# Short-chain fatty acids in feces of sedentary rats given water

Short-chain fatty acids were measured by gas chromatography–mass spectrometry in feces of rats housed with locked running wheels, so they could not exercise, and given plain water instead of antibiotics. These acids are made mainly by gut bacteria fermenting dietary fibre and protein, so feces reflect microbial activity in the large intestine. This group is the control for comparisons with running and antibiotic treatment.

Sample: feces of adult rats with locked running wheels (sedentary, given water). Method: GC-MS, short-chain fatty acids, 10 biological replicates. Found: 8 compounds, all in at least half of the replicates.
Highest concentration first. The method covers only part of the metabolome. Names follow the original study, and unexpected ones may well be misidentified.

| Rank | Metabolite |
| --- | --- |
| 1 | Acetic acid |
| 2 | Propionic acid |
| 3 | Butyric acid |
| 4 | Valeric acid |
| 5 | Isovaleric acid |
| 6 | Hexanoic acid |
| 7 | Heptanoic acid |
| 8 | Octanoic acid |

Acetic acid ranks first, followed by propionic and butyric acid, the usual order for products of bacterial fibre fermentation in the rodent colon. Isovaleric acid comes mostly from bacterial breakdown of the amino acid leucine, and the longer medium-chain acids are minor.